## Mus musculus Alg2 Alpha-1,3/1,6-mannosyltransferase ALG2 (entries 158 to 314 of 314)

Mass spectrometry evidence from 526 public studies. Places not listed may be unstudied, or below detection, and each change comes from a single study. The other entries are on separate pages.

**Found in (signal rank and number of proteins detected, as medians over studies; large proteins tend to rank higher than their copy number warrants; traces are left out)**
• bEnd.3 cells; no. 2700 of 5300 (2 studies, 2500 to 2800)
• AML12 cells; no. 2800 of 5800 (2 studies, 2400 to 3200)
• stomach; no. 3200 of 7700 (3 studies, 2700 to 3900)
• iKras PDAC cells; no. 2700 of 5100 (1 study)
• full-grown oocytes; no. 2300 of 3800 (2 studies, 2200 to 2400)
• CD4+ T cells; no. 3100 of 7100 (7 studies, 2400 to 4200)
• muscle stem cells; no. 3100 of 6900 (1 study)
• activated CD4+ T cells; no. 2600 of 4600 (2 studies, 2500 to 2600)
• MII oocytes; no. 2700 of 5200 (2 studies, 2400 to 3000)
• peritoneal macrophages; no. 3100 of 6800 (1 study)
• cecum; no. 2500 of 4200 (1 study)
• gastrocnemius muscle; no. 2400 of 4000 (2 studies, 1800 to 3100)
• fetal liver HSPCs; no. 2400 of 3800 (1 study)
• back skin; no. 2300 of 3600 (1 study)
• Th17 cells; no. 2600 of 4600 (2 studies, 1500 to 3700)
• cortical GFP-negative cells; no. 2700 of 4700 (1 study)
• macrophages; no. 2900 of 5500 (2 studies, 2500 to 3200)
• lineage-negative bone marrow cells; no. 2500 of 4000 (1 study)
• T cells; no. 3100 of 6100 (3 studies, 2300 to 3200)
• NIH-3T3 cells; no. 3200 of 6800 (3 studies, 2300 to 3700)
• blood progenitor cells; no. 3600 of 8300 (1 study)
• brown adipose tissue; no. 3100 of 6000 (5 studies, 2500 to 4100)
• spinal cord macrophages; no. 3600 of 8400 (1 study)
• γδT17 cells; no. 3100 of 6100 (1 study)
• bone marrow neutrophils; no. 2600 of 4200 (1 study)
• subcutaneous white adipose tissue; no. 3100 of 6100 (3 studies, 2800 to 4000)
• colon epithelial cells; no. 2700 of 4700 (5 studies, 1800 to 3500)
• embryo; no. 3000 of 5700 (1 study)
• kidney medullary cells; no. 2600 of 4200 (1 study)
• bone marrow; no. 3600 of 7600 (2 studies, 3300 to 3800)
• RAW264.7 cells; no. 2800 of 4900 (1 study)
• bone marrow-derived macrophages; no. 3200 of 6300 (6 studies, 2400 to 4000)
• round spermatids; no. 3200 of 6100 (2 studies, 3000 to 3400)
• liver endothelial cells; no. 2600 of 4100 (1 study)
• kidney glomerulus; no. 3900 of 8800 (1 study)
• GT1-7 cells; no. 2500 of 3700 (1 study)
• MEF cells; no. 3000 of 5100 (1 study)
• late 2-cell embryo; no. 3000 of 5200 (2 studies, 2700 to 3300)
• quadriceps muscle; no. 2700 of 4200 (2 studies, 1800 to 3600)
• lung; no. 3200 of 5800 (15 studies, middle half 2400 to 3300)
• Ba/F3 cells; no. 3100 of 5300 (2 studies, 3000 to 3200)
• distal colon; no. 3300 of 6000 (1 study)
• mIMCD-3 cells; no. 3100 of 5100 (2 studies, 2400 to 3700)
• lymph node T cells; no. 3600 of 7000 (1 study)
• cytotoxic T cells; no. 3600 of 6700 (4 studies, 3100 to 3800)
• blood myeloid cells; no. 3400 of 6000 (1 study)
• large intestine; no. 3800 of 7300 (1 study)
• MutuDC cells; no. 3600 of 6400 (1 study)
• adipose tissue; no. 3600 of 6500 (1 study)
• CD8+ T cells; no. 3800 of 6900 (9 studies, middle half 3400 to 4200)
• proximal colon; no. 3500 of 5900 (1 study)
• B cells; no. 3800 of 6800 (2 studies, 2800 to 4700)
• gastruloids; no. 3200 of 5000 (1 study)
• skeletal muscle; no. 3700 of 6500 (3 studies, 3000 to 5900)
• pluripotent stem cells; no. 3900 of 7000 (1 study)
• immortalized bone marrow-derived macrophages; no. 3600 of 5700 (2 studies, 3100 to 4100)
• paw skin; no. 4100 of 6900 (2 studies, 3700 to 4500)
• bone marrow inflammatory monocytes; no. 4100 of 6700 (1 study)
• E0771 cells; no. 4000 of 6000 (1 study)
• hippocampal graft (Homo sapiens with Mus musculus); no. 4500 of 7600 (1 study)
• heart; no. 4200 of 6500 (3 studies, 1700 to 4400)
• splenic red pulp macrophages; no. 4200 of 6400 (1 study)
• liver sinusoidal endothelial cells; no. 4200 of 6500 (1 study)
• tenocytes; no. 4200 of 6200 (1 study)
• intestine; no. 4700 of 7800 (2 studies, 4100 to 5200)

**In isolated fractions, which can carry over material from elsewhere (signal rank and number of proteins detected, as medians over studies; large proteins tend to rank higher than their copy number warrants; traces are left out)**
• retina photoreceptor segments, photoreceptor segments; no. 110 of 3000 (1 study)
• retina outer nuclear layer, outer nuclear layer; no. 130 of 3200 (1 study)
• cortical neuron soma, soma; no. 450 of 5800 (1 study)
• cortical neuron neurites, neurites; no. 500 of 4500 (1 study)
• striatum, synaptic membranes; no. 530 of 3000 (1 study)
• brain, membranes; no. 660 of 4300 (2 studies, 610 to 710)
• hippocampus, synaptosomes; no. 860 of 6400 (2 studies, 500 to 1200)
• brain, pericentric heterochromatin; no. 580 of 2800 (1 study)
• hippocampus, autophagic vesicles; no. 470 of 1800 (1 study)
• brain, synaptic vesicles; no. 620 of 3100 (1 study)
• inferior colliculus, synaptosome-enriched P2 fraction; no. 770 of 4700 (1 study)
• prefrontal cortex, synaptic membranes; no. 620 of 3100 (1 study)
• hippocampus, synaptic membranes; no. 610 of 2900 (1 study)
• cerebral cortex, synaptosomes; no. 930 of 6400 (2 studies, 510 to 1300)
• frontal cortex, synaptosomes; no. 650 of 3000 (1 study)
• brain, synaptoneurosomes; no. 850 of 4300 (1 study)
• retina, membranes; no. 690 of 2600 (2 studies, 260 to 1100)
• cerebral cortex, synaptoneurosomes; no. 1200 of 8600 (1 study)
• brain, nucleus; no. 880 of 3100 (1 study)
• bone marrow, membranes; no. 1500 of 8500 (1 study)
• spinal cord, insoluble fraction; no. 1100 of 3800 (1 study)
• pancreas, soluble fraction; no. 1100 of 4000 (1 study)
• brain microvessels, microvascular fragments; no. 1900 of 9100 (1 study)
• striatum, synaptosomes; no. 1800 of 7800 (1 study)
• cerebral cortex, cytosol; no. 2000 of 8200 (1 study)
• hippocampus, cytosol; no. 2100 of 7800 (1 study)

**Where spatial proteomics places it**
• endoplasmic reticulum and golgi apparatus; E14TG2a cells
• endoplasmic reticulum; cortical neurons

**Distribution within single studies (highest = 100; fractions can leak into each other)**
• brain 100, liver 45, kidney 33
• lung 100, kidney 81, spleen 45, thymus 35
• brain 100, liver 54, kidney 50
• brain 100, gonadal adipose tissue 39, lung 33, heart 29, down to kidney 19
• dorsal root ganglion 100, dorsal spinal cord 86, sciatic nerve 23, paw skin 11
• fractions of neural stem cells: whole 100, nucleus 91, cytosol 29
• somites 100, anterior presomitic mesoderm 57, posterior presomitic mesoderm 35
• fractions of 4T1 cells: 2800 g pellet 100, blebbisomes 90, large extracellular vesicles 72, motile vesicles 47, down to small extracellular vesicles 12

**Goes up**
• splenic CD23+ B cells from mice, purified and stimulated in vitro; TLR9 ligand added vs none, in wild-type B cells stimulated with anti-IgM and anti-CD40: 1.4-fold (n=4)
• splenic CD23+ B cells from mice, purified and stimulated in vitro; TLR9 ligand added vs none, in Rock1 knockout B cells stimulated with anti-IgM and anti-CD40: 1.4-fold (n=4)
• sorted CD45-intermediate B220-intermediate IgM-negative pro- and pre-B cell precursors from bone marrow of mice; leukemia with homozygous mutant IL7R vs control pro/pre-B cells: 1.8-fold (n=3)
• primary CD4+ T cells from mice transduced with an empty vector; CD3/CD28 activation for 48 h vs non-stimulated, empty vector: 1.6-fold (n=4)
• cultured mouse cells with mutant ZNG1 vs cultured mouse cells with wild-type ZNG1; ZNG1 mutant vs wild type, both with Beng50: 1.7-fold (n=4)
• mouse embryonic fibroblasts and early iPSC colonies during reprogramming with Yamanaka factors; CYLD-deficient vs wild-type, day 3 of reprogramming: 1.7-fold (n=3)
• mouse embryonic stem cell-derived gastruloids; 120 h vs 0 h: 2.1-fold (n=3)
• mouse embryonic stem cell-derived gastruloids; 72 h vs 0 h: 1.6-fold (n=3)
• mouse embryonic stem cell-derived gastruloids; 96 h vs 0 h: 1.7-fold (n=3)
• Slc33a1 knockout KPK mouse lung cancer cells; Slc33a1 knockout with empty vector vs Slc33a1 cDNA add-back: 1.6-fold (n=3)
• mitochondria isolated from liver of adult C3H/HeJ mice; DEN-induced tumor vs nontumor tissue of DEN-treated mice: 2.3-fold (n=9)
• cytoplasmic fraction of livers from 3-month-old C57BL/6 mice; hepatocyte-specific Atg7 knockout vs control: 2-fold
• cytoplasmic fraction of livers from 3-month-old C57BL/6 mice; hepatocyte Atg7 knockout with p62 S351A vs control: 2.2-fold
• cytoplasmic fraction of livers from 3-month-old C57BL/6 mice; hepatocyte Atg7 knockout with p62 T352A vs control: 1.9-fold
• cultured primary mouse mast cells; IgE and IL-33 vs untreated: 1.8-fold (n=4)
• cultured primary mouse mast cells; IL-4 and IL-33 vs untreated: 2-fold (n=4)
• cultured primary mouse mast cells; IgE, IL-4 and IL-33 vs untreated: 2.2-fold (n=4)
• allograft tumors of mouse melanoma cells grown in C57BL/6 mice; Ndufs4 knockout vs non-targeting control: 1.4-fold (n=4)
• oocyte-like cells (mini-oocytes) induced in culture from mouse embryonic stem cells vs fully grown oocytes collected from ovaries of mice; 4F mini-oocytes (day 21) vs in vivo fully grown oocytes: 2.8-fold (n=3)
• oocyte-like cells (mini-oocytes) induced in culture from mouse embryonic stem cells vs fully grown oocytes collected from ovaries of mice; 8F mini-oocytes (day 21) vs in vivo fully grown oocytes: 2-fold (n=3)
• islets of Langerhans from young adult mice; beta-cell Atg7 knockout vs littermate control: 1.5-fold (n=3)
• YFP-high sorted Purkinje neurons of mice; Mfn2 knockout vs control, at 8 weeks: 1.7-fold (n=3)
• testes of adult mice; Mov10l1 conditional knockout vs littermate control: 1.7-fold (n=5)
• testis of six-week-old male C57 mice; NHWD870 (4 mg/kg, 3 weeks) vs untreated: 1.4-fold (n=3)

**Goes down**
• B cells purified from lymph nodes of adult C57BL/6 mice; anti-IgM + anti-CD40 (40 h) vs naive: 1.7-fold (n=3)
• blastocysts from C57BL/6J female x PWK/PhJ male mice, cultured in vitro from 8-cell embryos vs full-grown oocytes of C57BL/6J female mice; blastocyst vs full-grown oocyte: 2.3-fold (n=2)
• decellularized extracellular matrix of colon from mice; DSS colitis day 10 vs healthy: 2.8-fold (n=5)
• mouse embryonic fibroblasts and early iPSC colonies during reprogramming with Yamanaka factors; day 3 vs day 0 of reprogramming, wild-type: 1.8-fold (n=3)
• mouse embryonic stem cells (E14TG2a) differentiated towards epiblast-like cells; 48 h of epiblast-like cell induction vs untreated: 1.6-fold (n=4)
• mouse embryonic stem cells (E14TG2a) differentiated towards epiblast-like cells; 72 h of epiblast-like cell induction vs untreated: 1.7-fold (n=4)
• epididymal visceral white adipose tissue of mice; 8 weeks high-fat diet vs 8 weeks regular chow: 2.3-fold (n=5)
• epididymal visceral white adipose tissue of mice; 4 weeks high-fat diet then 4 weeks chow vs 8 weeks regular chow: 3.3-fold (n=5)
• sorted male germ cells from mouse testis; round spermatids vs late diplotene spermatocytes: 2.1-fold (n=3)
• superior mesenteric artery of 14-week-old mice; smooth muscle-specific LRP1 knockout vs wild type: quantified only in wild type (n=4)

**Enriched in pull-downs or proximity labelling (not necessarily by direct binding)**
• microcystin-LR bead pull-downs from mouse embryonic fibroblasts; microcystin-LR beads vs empty beads, double knockout cells: 2.2-fold (n=3)
• anti-FLAG pull-downs from Atg7 knockout mouse embryonic fibroblasts; ATG7(1) pull-down vs empty vector pull-down: 2.3-fold (n=3)
• anti-FLAG pull-downs from Atg7 knockout mouse embryonic fibroblasts; ATG7(2) pull-down vs empty vector pull-down: 3.4-fold (n=3)
• streptavidin pull-downs from medial forebrain bundle of adult mice with APEX2 expressed in dopaminergic neurons; APEX2 labeling vs APEX2-negative control: quantified only in MFB APEX2 (n=4)
• sciatic nerve axoplasm of mice, pulled down with biotinylated RNA; B2 SINE 5' fragment RNA pull-down vs biotin-only pull-down: 2.7-fold (n=3)
• sciatic nerve axoplasm of mice, pulled down with biotinylated RNA; B2 SINE 3' fragment RNA pull-down vs biotin-only pull-down: 2.9-fold (n=3)
• streptavidin pull-downs of APEX2-biotinylated proteins from the substantia nigra pars compacta of adult mice with Anxa1-Cre-targeted dopamine neurons; Anxa1-Cre APEX2 pull-down vs Cre-negative control, Lrrk2 G2019S vehicle: 5.3-fold (n=3)
• streptavidin pull-downs from ventral midbrain of adult mice with APEX2 expressed in dopaminergic neurons; APEX2 labeling vs APEX2-negative control: quantified only in VM APEX2 (n=4)

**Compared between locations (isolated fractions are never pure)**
• extracellular vesicles from mouse 4T1 breast cancer cells; MoVes vs large EVs: 1.8-fold lower (n=3)
• Mus musculus synaptic membranes; cerebellum vs hippocampus, males: 1.7-fold lower (n=4)
• Mus musculus; GFP-positive interneurons vs GFP-negative cells, both from sham mice: 1.5-fold higher (n=6)
• FACS-sorted cells from mouse embryonic stem cell-derived gastruloids; BFP-positive vs reporter-negative cells: 1.7-fold lower (n=3)
• Mus musculus; kidney vs brain: 3.1-fold lower (n=2)
• Mus musculus; kidney vs brain: 2-fold lower (n=2)
• Mus musculus nuclear extract; kidney vs liver, ZT7: 2.1-fold lower (n=3)
• Mus musculus; liver vs brain: 2.2-fold lower (n=2)
• Mus musculus; liver vs brain: 1.9-fold lower (n=2)
• Mus musculus; pDC vs cDC1: 2.3-fold higher (n=4)
• Mus musculus; pDC vs cDC2: 1.8-fold higher (n=4)
• Mus musculus; podocytes vs endothelial cells: 2.5-fold higher (n=5)

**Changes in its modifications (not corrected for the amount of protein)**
• S256 phosphorylation (Q9DBE8): hippocampus of adult male C57BL/6N mice; pilocarpine-induced status epilepticus vs mock treatment, both 4 h after, diazepam given to both: 1.4-fold higher (n=4)
• S256 phosphorylation (Q9DBE8): hippocampus of adult male C57BL/6N mice; pilocarpine-induced status epilepticus vs mock treatment, both 24 h after, diazepam given to both: 1.9-fold higher (n=4)